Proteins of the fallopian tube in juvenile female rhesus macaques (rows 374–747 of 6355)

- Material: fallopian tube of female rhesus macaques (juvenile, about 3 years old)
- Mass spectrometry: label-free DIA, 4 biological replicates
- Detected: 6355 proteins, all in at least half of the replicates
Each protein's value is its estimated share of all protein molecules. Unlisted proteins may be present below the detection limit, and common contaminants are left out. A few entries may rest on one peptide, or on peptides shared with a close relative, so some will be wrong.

| gene or accession | accession | protein | share (%) |
| --- | --- | --- | --- |
| EGK_07308 | G7NFR8 | Protein SET | 0.026 |
| EHD1 | A0A1D5Q525 | EH domain-containing protein 1 | 0.026 |
| PTBP1 | A0A1D5Q2N4 | Polypyrimidine tract-binding protein 1 | 0.026 |
| F6QN95 | F6QN95 |  | 0.026 |
| LTA4H | I0FLC3 | Leukotriene A(4) hydrolase | 0.026 |
| UQCRC1 | F6PJS7 | Cytochrome b-c1 complex subunit 1, mitochondrial | 0.026 |
| F7HJS5 | F7HJS5 |  | 0.026 |
| A0A1D5QVT4 | A0A1D5QVT4 |  | 0.026 |
| SERPINH1 | F7D5P2 | Serpin H1 | 0.026 |
| A0A1D5QAK7 | A0A1D5QAK7 |  | 0.025 |
| EGK_04932 | G7N991 | Collagen alpha-3(VI) chain | 0.025 |
| HADHA | F7FRK6 | enoyl-CoA hydratase | 0.025 |
| GDI2 | F6XQP2 | Rab GDP dissociation inhibitor | 0.025 |
| GNA13 | H9EP41 | G protein subunit alpha 13 | 0.025 |
| AGR2 | F7HNR1 | Anterior gradient 2, protein disulphide isomerase family member | 0.025 |
| MYH1 | F6Y1M7 | Myosin, heavy chain 1, skeletal muscle, adult | 0.025 |
| A0A1D5RDJ3 | A0A1D5RDJ3 |  | 0.025 |
| COL15A1 | A0A1D5QEI9 | Collagen alpha-1(XV) chain | 0.025 |
| THY1 | F7EW76 | Thy-1 membrane glycoprotein | 0.025 |
| A0A1D5QA62 | A0A1D5QA62 |  | 0.025 |
| RPS8 | F7DV33 | 40S ribosomal protein S8 | 0.025 |
| PTGES3 | A0A1D5Q915 | Prostaglandin E synthase 3 | 0.025 |
| F6W4A3 | F6W4A3 |  | 0.025 |
| TTR | A0A1D5QXZ0 | Transthyretin | 0.025 |
| PPP2CB | F7HSM1 | Serine/threonine-protein phosphatase | 0.024 |
| RBMX | H9FV03 | Heterogeneous nuclear ribonucleoprotein G isoform 1 | 0.024 |
| RPL8 | G7N0D2 | Large ribosomal subunit protein uL2 | 0.024 |
| SUCLG1 | A0A1D5Q7J9 | Succinate--CoA ligase [ADP/GDP-forming] subunit alpha, mitochondrial | 0.024 |
| A0A1D5Q585 | A0A1D5Q585 |  | 0.024 |
| NUTF2 | H9EQR2 | Nuclear transport factor 2 | 0.024 |
| MYO1C | H9Z082 | Unconventional myosin-Ic | 0.024 |
| MAL2 | F6ZLH9 | Mal, T cell differentiation protein 2 | 0.024 |
| LAMA4 | I0FJ45 | Laminin subunit alpha-4 | 0.024 |
| A0A1D5QNS3 | A0A1D5QNS3 |  | 0.024 |
| EGK_18628 | G7MWW2 | Ig-like domain-containing protein | 0.024 |
| ELAVL1 | F7HS28 | ELAV-like protein | 0.024 |
| SERPINB6 | A0A1D5QMN6 | Serpin B6 | 0.023 |
| A0A1D5RIU6 | A0A1D5RIU6 |  | 0.023 |
| RPS13 | F6Y9M4 | Small ribosomal subunit protein uS15 | 0.023 |
| F6WA43 | F6WA43 | Uncharacterized protein | 0.023 |
| EGK_11172 | G7NP22 | Ig-like domain-containing protein | 0.023 |
| FBLL1 | F7ED78 | Fibrillarin like 1 | 0.023 |
| EGK_12957 | G7NQN4 | Peptidase S1 domain-containing protein | 0.023 |
| SRSF7 | F7GQT0 | Serine and arginine rich splicing factor 7 | 0.023 |
| CDO1 | F7DU10 | Cysteine dioxygenase | 0.023 |
| HNRNPUL2 | H9YV99 | Heterogeneous nuclear ribonucleoprotein U-like protein 2 | 0.023 |
| MNS1 | A0A1D5RKZ6 | Meiosis-specific nuclear structural protein 1 | 0.023 |
| ICE1 | F6QN07 | Interactor of little elongation complex ELL subunit 1 | 0.023 |
| F7FNK7 | F7FNK7 | 40S ribosomal protein S25 | 0.023 |
| F6VS17 | F6VS17 |  | 0.023 |
| A0A1D5R005 | A0A1D5R005 |  | 0.023 |
| STIP1 | H9Z4N7 | Stress-induced-phosphoprotein 1 | 0.022 |
| A0A1D5QIR6 | A0A1D5QIR6 |  | 0.022 |
| GNB1 | F7FXA9 | G protein subunit beta 1 | 0.022 |
| ACAT1 | F6XC62 | Acetyl-CoA acetyltransferase, mitochondrial | 0.022 |
| A0A1D5QFW7 | A0A1D5QFW7 |  | 0.022 |
| FBL | A0A1D5RDW4 | Fibrillarin | 0.022 |
| A0A1D5R1M9 | A0A1D5R1M9 | S-phase kinase-associated protein 1 | 0.022 |
| F6S4I0 | F6S4I0 |  | 0.022 |
| RAB11B | H9ZFC3 | small monomeric GTPase | 0.022 |
| CAT | G7NDL6 | Catalase | 0.022 |
| POSTN | H9YZ60 | Periostin | 0.022 |
| A0A1D5QQW6 | A0A1D5QQW6 |  | 0.022 |
| PLEC | F6X5W2 | Plectin | 0.022 |
| BGN | F7ESZ3 | Biglycan | 0.022 |
| EGK_01062 | G7MIF1 | Adenosylhomocysteinase | 0.022 |
| TEP1 | F7GE58 | Telomerase protein component 1 | 0.022 |
| CAPZB | H9EPH4 | F-actin-capping protein subunit beta | 0.022 |
| A0A1D5RKV8 | A0A1D5RKV8 |  | 0.021 |
| DHX9 | F6W5Y4 | ATP-dependent RNA helicase A | 0.021 |
| CENPV | H9Z660 | Centromere protein V | 0.021 |
| RPS19 | A0A1D5QAF4 | Small ribosomal subunit protein eS19 | 0.021 |
| A0A1D5QCV8 | A0A1D5QCV8 |  | 0.021 |
| ARHGDIA | H9FB02 | Rho GDP-dissociation inhibitor 1 | 0.021 |
| YWHAB | F6XFG9 | 14-3-3 protein beta/alpha | 0.021 |
| A0A1D5Q1G9 | A0A1D5Q1G9 |  | 0.021 |
| RPL7A | F6ZCN6 | 60S ribosomal protein L7a | 0.021 |
| A0A1D5Q138 | A0A1D5Q138 |  | 0.021 |
| MGST2 | F6RJ20 | Microsomal glutathione S-transferase 2 | 0.021 |
| ATP1A1 | F7HE84 | Sodium/potassium-transporting ATPase subunit alpha | 0.021 |
| I2CTI4 | I2CTI4 |  | 0.021 |
| A0A1D5R4U5 | A0A1D5R4U5 |  | 0.021 |
| ATP6 | A0A088CFX3 | ATP synthase subunit a | 0.021 |
| ACTR3 | H9FNE9 | Actin-related protein 3 | 0.021 |
| COMT | F6QFW9 | Catechol O-methyltransferase | 0.021 |
| DNPEP | F7ERR7 | Aspartyl aminopeptidase | 0.021 |
| CORO1C | F6UBA0 | Coronin | 0.021 |
| ANXA11 | F7G8I3 | Annexin | 0.021 |
| PDCD6IP | H9Z3W8 | Programmed cell death 6-interacting protein | 0.021 |
| RHOA | G7MIM5 | Ras homolog family member A | 0.02 |
| GOT2 | H9FT65 | Aspartate aminotransferase | 0.02 |
| TST | F7ENR1 | Sulfurtransferase | 0.02 |
| DYNC2H1 | F7GFI1 | Cytoplasmic dynein 2 heavy chain 1 | 0.02 |
| ISYNA1 | F6Z5Z5 | Inositol-3-phosphate synthase 1 | 0.02 |
| DDOST | A0A1D5QM14 | Dolichyl-diphosphooligosaccharide--protein glycosyltransferase 48 kDa subunit | 0.02 |
| F7G580 | F7G580 |  | 0.02 |
| STOML3 | F6UXM2 | Stomatin like 3 | 0.02 |
| CROCC | F7F2G6 | Ciliary rootlet coiled-coil, rootletin | 0.02 |
| RAD23B | H9YX93 | UV excision repair protein RAD23 | 0.02 |
| H1-10 | F6Z1X9 | H1.10 linker histone | 0.02 |
| F7GU34 | F7GU34 |  | 0.02 |
| ALDH9A1 | G7MF77 | 4-trimethylaminobutyraldehyde dehydrogenase | 0.02 |
| A0A1D5RAL5 | A0A1D5RAL5 |  | 0.02 |
| HBA | P63108 | Hemoglobin subunit alpha | 0.02 |
| SMTN | F6RUG5 | Smoothelin | 0.02 |
| COX5A | G7MYC6 | Cytochrome c oxidase subunit 5A, mitochondrial | 0.02 |
| VAT1 | Q3I1S1 | Synaptic vesicle membrane protein VAT-1 homolog | 0.02 |
| AK2 | A0A1D5QK39 | Adenylate kinase 2, mitochondrial | 0.02 |
| EGK_14818 | F7AMQ7 | Ribosomal protein | 0.02 |
| RPL13 | F7ES75 | 60S ribosomal protein L13 | 0.02 |
| SLC25A4 | F6QA37 | ADP/ATP translocase | 0.02 |
| CCT7 | F7FK98 | T-complex protein 1 subunit eta | 0.02 |
| DLST | F6YI09 | Dihydrolipoyllysine-residue succinyltransferase component of 2-oxoglutarate dehydrogenase complex, mitochondrial | 0.02 |
| CAND1 | H9EMN0 | Cullin associated and neddylation dissociated 1 | 0.02 |
| PPP2R1A | F6RRV0 | Protein phosphatase 2 scaffold subunit Aalpha | 0.019 |
| ARGLU1 | F7HNY2 | Arginine and glutamate rich 1 | 0.019 |
| IFITM10 | F7H7Y3 | Cathepsin D | 0.019 |
| PYCR3 | F7GRR3 | Elongation factor 1-delta | 0.019 |
| EGK_17013 | G7MVL3 | Rho guanine nucleotide exchange factor 37 | 0.019 |
| A0A1D5Q9M8 | A0A1D5Q9M8 |  | 0.019 |
| FANCI | F6VGH7 | FA complementation group I | 0.019 |
| A0A1D5QMG1 | A0A1D5QMG1 |  | 0.019 |
| ALCAM | A0A1D5R7P2 | CD166 antigen | 0.019 |
| PLG | F7CC91 | Plasminogen | 0.019 |
| F6QZS0 | F6QZS0 |  | 0.019 |
| A0A1D5R1N5 | A0A1D5R1N5 |  | 0.019 |
| A0A1D5QT60 | A0A1D5QT60 |  | 0.019 |
| SERPINB9 | F7HA35 | Serpin B9 | 0.019 |
| EGK_13988 | G7MM05 | Guanine nucleotide-binding protein G(i) subunit alpha-1 | 0.019 |
| TPM4 | H9END9 | Tropomyosin 4 | 0.019 |
| A0A1D5QWN7 | A0A1D5QWN7 |  | 0.019 |
| SRSF4 | A0A1D5RAN2 | Serine and arginine rich splicing factor 4 | 0.019 |
| EGK_10119 | G7NL20 | KN motif and ankyrin repeat domain-containing protein 2 | 0.019 |
| GNG12 | I0FMD9 | Guanine nucleotide-binding protein subunit gamma | 0.019 |
| F7FKY6 | F7FKY6 |  | 0.019 |
| PGD | H9FVT4 | 6-phosphogluconate dehydrogenase, decarboxylating | 0.018 |
| CFL2 | G7MXF7 | Cofilin-2 | 0.018 |
| F7H3X5 | F7H3X5 |  | 0.018 |
| SLC6A5 | F7F7H9 | Transporter | 0.018 |
| MPST | F7EJT9 | Sulfurtransferase | 0.018 |
| MCAM | A0A1D5Q716 | Cell surface glycoprotein MUC18 | 0.018 |
| EPHX1 | F6XTA5 | Epoxide hydrolase | 0.018 |
| DAZAP1 | F7DU86 | Cold-inducible RNA-binding protein | 0.018 |
| A0A1D5RDS4 | A0A1D5RDS4 |  | 0.018 |
| ERICH3 | F7GRD2 | Quinone oxidoreductase | 0.018 |
| TCP1 | F6T4X7 | T-complex protein 1 subunit alpha | 0.018 |
| A0A1D5Q284 | A0A1D5Q284 |  | 0.018 |
| YWHAH | F6RIX6 | 14-3-3 protein eta | 0.018 |
| RPS7 | H9EYS5 | 40S ribosomal protein S7 | 0.018 |
| CDC42 | F7FVX9 | Cell division control protein 42 homolog | 0.018 |
| BLVRB | G7NLH4 | Flavin reductase (NADPH) | 0.018 |
| F7G7E5 | F7G7E5 |  | 0.018 |
| F6T0E0 | F6T0E0 |  | 0.018 |
| ALDH6A1 | F7E2B9 | Methylmalonate-semialdehyde/malonate-semialdehyde dehydrogenase [acylating], mitochondrial | 0.018 |
| SERPINC1 | A0N066 | Antithrombin-III | 0.018 |
| ATP5PD | F6PTU2 | ATP synthase peripheral stalk subunit d, mitochondrial | 0.018 |
| F7BA07 | F7BA07 |  | 0.018 |
| A0A1D5QS65 | A0A1D5QS65 |  | 0.018 |
| G7MS41 | G7MS41 |  | 0.018 |
| RUVBL2 | F6ZUY6 | RuvB-like helicase | 0.018 |
| RERG | F7BP34 | Ras-related and estrogen-regulated growth inhibitor | 0.018 |
| RRAS | H9EPG6 | RAS related | 0.017 |
| A0A1D5RK31 | A0A1D5RK31 |  | 0.017 |
| A0A1D5QSD3 | A0A1D5QSD3 |  | 0.017 |
| GC | F6WR34 | Vitamin D-binding protein | 0.017 |
| COX6B1 | Q53CG4 | Cytochrome c oxidase subunit 6B1 | 0.017 |
| PCMT1 | F7GFV8 | Protein-L-isoaspartate O-methyltransferase | 0.017 |
| F6Y7M3 | F6Y7M3 |  | 0.017 |
| ILF3 | F7FLC1 | Interleukin enhancer binding factor 3 | 0.017 |
| NDUFS1 | A0A1D5Q8E8 | NADH-ubiquinone oxidoreductase 75 kDa subunit, mitochondrial | 0.017 |
| CDKN2C | F6QTJ3 | Cyclin-dependent kinase 4 inhibitor C | 0.017 |
| F6RVK6 | F6RVK6 |  | 0.017 |
| S100A4 | F7GDB8 | Protein S100 | 0.017 |
| LMOD1 | F6TZ47 | Leiomodin-1 | 0.017 |
| RPL23 | A0A1D5R3G7 | Large ribosomal subunit protein uL14 | 0.017 |
| HNRNPF | F6UEF5 | Heterogeneous nuclear ribonucleoprotein F | 0.017 |
| LOC702046 | F6TWQ0 | Serpin B6 | 0.017 |
| TGFB1I1 | A0A1D5QK16 | Transforming growth factor beta-1-induced transcript 1 protein | 0.017 |
| PSME1 | F7FF62 | Proteasome activator complex subunit 1 | 0.017 |
| CCT4 | A0A1D5R5Z4 | T-complex protein 1 subunit delta | 0.017 |
| FERMT2 | G7MXX4 | Fermitin family homolog 2 isoform 2 | 0.017 |
| A0A1D5RKT6 | A0A1D5RKT6 |  | 0.017 |
| SNRPD3 | F6X983 | Small nuclear ribonucleoprotein Sm D3 | 0.017 |
| RPL30 | F7GQT7 | Large ribosomal subunit protein eL30 | 0.017 |
| LOC704083 | F6ZAZ3 | Large ribosomal subunit protein uL22 | 0.017 |
| ATP5I | H9FVS9 | ATP synthase F(0) complex subunit e, mitochondrial | 0.017 |
| HK1 | F6Q724 | Hexokinase-2 | 0.017 |
| A0A1D5QUH6 | A0A1D5QUH6 |  | 0.017 |
| A0A1D5QS02 | A0A1D5QS02 |  | 0.017 |
| DECR1 | A0A1D5RBX4 | 2,4-dienoyl-CoA reductase [(3E)-enoyl-CoA-producing], mitochondrial | 0.017 |
| FGA | P68110 | Fibrinogen alpha chain | 0.016 |
| EFEMP1 | G7NA36 | EGF-containing fibulin-like extracellular matrix protein 1 | 0.016 |
| A0A1D5QU34 | A0A1D5QU34 |  | 0.016 |
| PCBD1 | A0A1D5RCE3 | Pterin-4-alpha-carbinolamine dehydratase | 0.016 |
| EGK_14448 | G7MQI6 | Peptidyl-prolyl cis-trans isomerase | 0.016 |
| TNS1 | A0A1D5Q4E4 | Tensin-1 | 0.016 |
| ST13 | F6T7N7 | ST13 Hsp70 interacting protein | 0.016 |
| EGK_14800 | G7MRR6 | High mobility group protein HMG-I/HMG-Y | 0.016 |
| JADE3 | F6VMM7 | Jade family PHD finger 3 | 0.016 |
| A0A1D5Q7X4 | A0A1D5Q7X4 |  | 0.016 |
| CORO1B | G7NBX7 | Coronin | 0.016 |
| A0A1D5RED3 | A0A1D5RED3 |  | 0.016 |
| U2AF2 | H9ELZ9 | Splicing factor U2AF subunit | 0.016 |
| BCAM | H9Z2N4 | Basal cell adhesion molecule | 0.016 |
| EGK_14062 | G7MM62 | F-actin-capping protein subunit alpha | 0.016 |
| A0A1D5QKD0 | A0A1D5QKD0 |  | 0.016 |
| PPP1CA | F7GWK7 | Serine/threonine-protein phosphatase | 0.016 |
| EGK_02151 | G7MFR9 | ATP-binding cassette sub-family B member 10, mitochondrial | 0.016 |
| EGK_17229 | G7MUJ0 | Calnexin | 0.016 |
| F7AK82 | F7AK82 |  | 0.016 |
| EGK_20210 | G7N1G5 | Enoyl-CoA hydratase, mitochondrial | 0.015 |
| PSMA1 | F6XNK5 | Proteasome subunit alpha type | 0.015 |
| ANXA4 | A0A1D5R5Q6 | Annexin | 0.015 |
| CRIP2 | H9FQ52 | Cysteine-rich protein 2 | 0.015 |
| MAP4 | I0FRR0 | Microtubule-associated protein | 0.015 |
| PCYOX1 | F7HQU2 | Prenylcysteine oxidase 1 | 0.015 |
| PRKDC | H9F7B0 | DNA-dependent protein kinase catalytic subunit | 0.015 |
| TRIM28 | F7G9W9 | Transcription intermediary factor 1-beta | 0.015 |
| SUCLG2 | F6Y3Q6 | Succinate--CoA ligase [GDP-forming] subunit beta, mitochondrial | 0.015 |
| COMMD3 | F6TEQ3 | COMM domain-containing protein 3 | 0.015 |
| HAUS6 | F7GZC3 | HAUS augmin like complex subunit 6 | 0.015 |
| LOC703365 | A0A1D5Q9E9 | Heteroous nuclear ribonucleoprotein H2 | 0.015 |
| A0A1D5Q490 | A0A1D5Q490 |  | 0.015 |
| ALDH7A1 | H9FV16 | Alpha-aminoadipic semialdehyde dehydrogenase | 0.015 |
| RPL38 | G7NGL5 | Large ribosomal subunit protein eL38 | 0.015 |
| F7DV12 | F7DV12 |  | 0.015 |
| RPL14 | I2CUA4 | Large ribosomal subunit protein eL14 | 0.015 |
| ATIC | G7N8U6 | Bifunctional purine biosynthesis protein ATIC | 0.015 |
| QPRT | A0A1D5RE81 | Nicotinate-nucleotide pyrophosphorylase [carboxylating] | 0.015 |
| EDF1 | F7DDM7 | Endothelial differentiation-related factor 1 | 0.015 |
| DDAH1 | F7HB67 | Dimethylarginine dimethylaminohydrolase 1 | 0.015 |
| EGK_19645 | G7N1Z4 | Glutamate dehydrogenase | 0.015 |
| ATP1B1 | F7GY84 | Sodium/potassium-transporting ATPase subunit beta | 0.015 |
| PSMA4 | A0A1D5QLV9 | Proteasome subunit alpha type | 0.014 |
| EIF4A2 | H9F8B7 | RNA helicase | 0.014 |
| ERC2 | F7E3M5 | ELKS/RAB6-interacting/CAST family member 2 | 0.014 |
| COL18A1 | I0FVB6 | Collagen alpha-1(XVIII) chain isoform 2 | 0.014 |
| ILK | A0A1D5R971 | Scaffold protein ILK | 0.014 |
| CCT2 | F6PJP5 | T-complex protein 1 subunit beta | 0.014 |
| NARS1 | A0A1D5QCG7 | Asparagine--tRNA ligase, cytoplasmic | 0.014 |
| EIF5A | A0A1D5Q0G5 | Eukaryotic translation initiation factor 5A | 0.014 |
| A0A1D5QF56 | A0A1D5QF56 |  | 0.014 |
| UBE2L3 | A0A1D5QQB8 | E2 ubiquitin-conjugating enzyme | 0.014 |
| PGLS | H9FSJ0 | 6-phosphogluconolactonase | 0.014 |
| F6VZ47 | F6VZ47 |  | 0.014 |
| EGK_15679 | G7MST8 | Proton-coupled zinc antiporter SLC30A9, mitochondrial | 0.014 |
| F6TYF1 | F6TYF1 | Large ribosomal subunit protein uL23 | 0.014 |
| FAHD2A | H9FV51 | Fumarylacetoacetate hydrolase domain containing 2A | 0.014 |
| ABHD14B | F7CU68 | Putative protein-lysine deacylase ABHD14B | 0.014 |
| PDHB | A0A1D5QCP9 | Pyruvate dehydrogenase E1 component subunit beta | 0.014 |
| DLAT | F6ZQ28 | Dihydrolipoamide acetyltransferase component of pyruvate dehydrogenase complex | 0.014 |
| F6QPG9 | F6QPG9 |  | 0.014 |
| CMBL | F7GKB9 | Carboxymethylenebutenolidase homolog | 0.014 |
| A0A1D5R8D1 | A0A1D5R8D1 |  | 0.014 |
| A0A1D5Q9Z0 | A0A1D5Q9Z0 |  | 0.014 |
| FABP5 | F6YIY5 | Fatty acid binding protein 5 | 0.014 |
| NFRKB | F6TH14 | Nuclear factor related to kappa-B-binding protein | 0.014 |
| FLNB | F6YS66 | Filamin B | 0.014 |
| HSPA9 | H9FTU4 | Stress-70 protein, mitochondrial | 0.014 |
| TMT1A | F6X1K2 | Thiol methyltransferase 1A | 0.014 |
| TMED9 | F6WAB3 | Transmembrane emp24 domain-containing protein 9 | 0.014 |
| RPL27 | F7GZ82 | 60S ribosomal protein L27 | 0.014 |
| ERP29 | F6QVU7 | Endoplasmic reticulum resident protein 29 | 0.014 |
| FN1 | G7N8U7 | Fibronectin | 0.014 |
| A0A1D5QSQ7 | A0A1D5QSQ7 |  | 0.014 |
| SERPINA3 | F6SL79 | Alpha-1-antichymotrypsin | 0.014 |
| CNDP1 | F7EW08 | Cytosolic non-specific dipeptidase | 0.014 |
| CNN2 | H9FMM8 | Calponin | 0.014 |
| APOA1BP | H9EWP4 | NAD(P)H-hydrate epimerase | 0.014 |
| A0A1D5R2G8 | A0A1D5R2G8 |  | 0.013 |
| ARPC3 | F7H998 | Actin-related protein 2/3 complex subunit 3 | 0.013 |
| UBE2I | F6PWX4 | Ubiquitin conjugating enzyme E2 I | 0.013 |
| SAMHD1 | G7N4W9 | Deoxynucleoside triphosphate triphosphohydrolase SAMHD1 | 0.013 |
| SUB1 | F7AF44 | Activated RNA polymerase II transcriptional coactivator p15 | 0.013 |
| A0A1D5QB83 | A0A1D5QB83 |  | 0.013 |
| F6S5A2 | F6S5A2 |  | 0.013 |
| RPL3 | F6R318 | 60S ribosomal protein L3 | 0.013 |
| TINF2 | A0A1D5RB17 | Magnesium-dependent phosphatase 1 | 0.013 |
| RAB7A | G7N7V5 | Ras-related protein Rab-7a | 0.013 |
| RPL35 | G7NER4 | Large ribosomal subunit protein uL29 | 0.013 |
| LOC705178 | F6V7Y3 | Cytochrome b-c1 complex subunit Rieske, mitochondrial | 0.013 |
| A0A1D5R4N2 | A0A1D5R4N2 |  | 0.013 |
| UGP2 | A0A1D5Q169 | UTP--glucose-1-phosphate uridylyltransferase | 0.013 |
| SDHA | H9ETF9 | Succinate dehydrogenase [ubiquinone] flavoprotein subunit, mitochondrial | 0.013 |
| MYH10 | A0A1D5QLL7 | Myosin-10 | 0.013 |
| ARHGDIB | G7N6F2 | Rho GDP dissociation inhibitor beta | 0.013 |
| EIF4A3 | H9Z1T8 | Eukaryotic initiation factor 4A-III | 0.013 |
| A2M | H9EXK4 | Alpha-2-macroglobulin | 0.013 |
| PRKCSH | F7C6C6 | Glucosidase 2 subunit beta | 0.013 |
| KHDRBS1 | H9EMX6 | KH domain-containing, RNA-binding, signal transduction-associated protein 1 | 0.013 |
| PGM1 | F7G9Y1 | Phosphoglucomutase 1 | 0.013 |
| FUBP1 | A0A1D5QJC0 | Far upstream element-binding protein 1 | 0.013 |
| F7FYX9 | F7FYX9 |  | 0.013 |
| ARL6IP5 | F7FCU0 | PRA1 family protein | 0.013 |
| PAWR | F6WI71 | Pro-apoptotic WT1 regulator | 0.013 |
| PTGS1 | A0A1D5Q8P3 | Prostaglandin G/H synthase 1 | 0.013 |
| F6RSH7 | F6RSH7 |  | 0.013 |
| CD47 | F7A802 | Leukocyte surface antigen CD47 | 0.013 |
| FKBP2 | A0A1D5QSN2 | peptidylprolyl isomerase | 0.013 |
| BLVRA | A0A1D5REL7 | Biliverdin reductase A | 0.013 |
| CLTA | F6PS94 | Clathrin light chain | 0.013 |
| RTCB | F7HFI7 | RNA-splicing ligase RtcB homolog | 0.012 |
| FBXL2 | F7GGN8 | F-box and leucine rich repeat protein 2 | 0.012 |
| F6WTT7 | F6WTT7 |  | 0.012 |
| EGK_18791 | G7N0R3 | Onconeuronal antigen Ma2 | 0.012 |
| EGK_12054 | G7MJN0 | Coatomer subunit beta' | 0.012 |
| HPX | F7C9A4 | Hemopexin | 0.012 |
| USP5 | F7CT78 | Ubiquitin carboxyl-terminal hydrolase | 0.012 |
| A0A1D5QRM5 | A0A1D5QRM5 |  | 0.012 |
| EGK_03985 | G7N7S8 | Transmembrane protein 43 | 0.012 |
| RPL7 | F7DC09 | Large ribosomal subunit protein uL30 | 0.012 |
| RPL5 | A0A1D5R2X3 | Large ribosomal subunit protein uL18 | 0.012 |
| SSBP1 | A0A1D5QD86 | Single-stranded DNA-binding protein, mitochondrial | 0.012 |
| ECI1 | F6QGV0 | Enoyl-CoA delta isomerase 1, mitochondrial | 0.012 |
| IGFBP1 | A0A1D5QTL3 | Insulin-like growth factor-binding protein 1 | 0.012 |
| SLC25A24 | F7H259 | Mitochondrial adenyl nucleotide antiporter SLC25A24 | 0.012 |
| SNX3 | F6W8H1 | Sorting nexin-3 | 0.012 |
| ACADVL | F7D0Y3 | Very long-chain specific acyl-CoA dehydrogenase, mitochondrial | 0.012 |
| AGR3 | F7FV11 | Anterior gradient 3, protein disulphide isomerase family member | 0.012 |
| ADK | A0A1D5QBD6 | Adenosine kinase | 0.012 |
| LTBP4 | F7H9U1 | Latent-transforming growth factor beta-binding protein 4 | 0.012 |
| DLD | A0A1D5Q7R9 | Dihydrolipoyl dehydrogenase | 0.012 |
| ESYT1 | A0A1D5QPB7 | Extended synaptotagmin-1 | 0.012 |
| PYGM | F6Z728 | Alpha-1,4 glucan phosphorylase | 0.012 |
| SSR1 | F6UGF5 | Translocon-associated protein subunit alpha | 0.012 |
| F7HAK4 | F7HAK4 |  | 0.012 |
| A0A1D5Q088 | A0A1D5Q088 |  | 0.012 |
| NACA | A0A1D5QEZ4 | Nascent polypeptide associated complex subunit alpha | 0.012 |
| EGK_03786 | G7N7B2 | Proliferation-associated protein 2G4 | 0.012 |
| A0A1D5QLC1 | A0A1D5QLC1 |  | 0.012 |
| CCT5 | A0A1D5Q8I4 | T-complex protein 1 subunit epsilon | 0.012 |
| RAB2A | H9EMC7 | small monomeric GTPase | 0.012 |
| EGK_17828 | G7MVX9 | Isocitrate dehydrogenase [NADP] | 0.012 |
| MYL3 | A0A1D5RAU6 | Myosin light chain 3 | 0.012 |
| F6QAE8 | F6QAE8 |  | 0.012 |
| CBR1 | F7D1C5 | Carbonyl reductase (NADPH) | 0.012 |
| LYZF1 | G7N7L9 | Lysozyme C | 0.012 |
| F7F4P7 | F7F4P7 |  | 0.012 |
| A0A1D5RD58 | A0A1D5RD58 |  | 0.012 |
| FKBP4 | H9ERN7 | peptidylprolyl isomerase | 0.012 |
| EGK_05014 | G7NB71 | Low molecular weight phosphotyrosine protein phosphatase | 0.012 |
| A0A1D5QNX0 | A0A1D5QNX0 | Small ribosomal subunit protein eS17 | 0.012 |
| RPL26L1 | F6V6Z8 | 60S ribosomal protein L26-like 1 | 0.012 |
| HDGF | H9EWD6 | Heparin binding growth factor | 0.012 |
| A0A1D5QL29 | A0A1D5QL29 |  | 0.012 |
| PSMA7 | H9FXA8 | Proteasome subunit alpha type | 0.012 |
| ACADSB | F6Z097 | Short/branched chain specific acyl-CoA dehydrogenase, mitochondrial | 0.012 |
| CDC37 | A0A1D5RA77 | Hsp90 co-chaperone Cdc37 | 0.012 |
| CMA1 | F6SAJ2 | Chymase | 0.012 |
| CSPP1 | F7BIF5 | Centrosome and spindle pole associated protein 1 | 0.011 |
| UQCRQ | F6RLW7 | Cytochrome b-c1 complex subunit 8 | 0.011 |
| OAT | F7BGE6 | Ornithine aminotransferase | 0.011 |
| DCXR | H9EWZ4 | L-xylulose reductase | 0.011 |
| ITGA1 | F7GLS1 | Integrin alpha-1 | 0.011 |
| SF3B1 | G7N8K3 | Splicing factor 3B subunit 1 | 0.011 |
| RPS11 | F6T7U9 | Small ribosomal subunit protein uS17 | 0.011 |
| ATP5E | Q6VEU4 | ATP synthase F1 subunit epsilon | 0.011 |
| RCN1 | H9EU26 | Reticulocalbin-1 | 0.011 |
| EGK_07364 | G7NG13 | Stomatin | 0.011 |
| ATP2B4 | F7HU61 | Calcium-transporting ATPase | 0.011 |
| EGK_07498 | G7NEX7 | Endoplasmic reticulum resident protein 44 | 0.011 |
| A0A1D5Q4F5 | A0A1D5Q4F5 |  | 0.011 |
| A0A1D5Q0M6 | A0A1D5Q0M6 |  | 0.011 |
| ARPC5 | H9ETU5 | Actin-related protein 2/3 complex subunit 5 | 0.011 |
| EGK_18323 | G7MYI6 | Enhancer of rudimentary homolog | 0.011 |
| HSD17B10 | F7CV42 | 3-hydroxyacyl-CoA dehydrogenase type-2 | 0.011 |
| KPNB1 | H9EP23 | Importin subunit beta-1 | 0.011 |
| LANCL1 | A0A1D5QU99 | Glutathione S-transferase LANCL1 | 0.011 |
| PRKAR2B | F6Q503 | Protein kinase cAMP-dependent type II regulatory subunit beta | 0.011 |
| APMAP | G7N355 | Adipocyte plasma membrane-associated protein | 0.011 |
| NPEPPS | A0A1D5Q837 | Aminopeptidase | 0.011 |
| PPP1CB | H9FWD0 | Serine/threonine-protein phosphatase | 0.011 |
| CSE1L | F7AUV0 | Exportin-2 | 0.011 |
| EGK_10871 | G7NLM4 | U1 small nuclear ribonucleoprotein 70 kDa | 0.011 |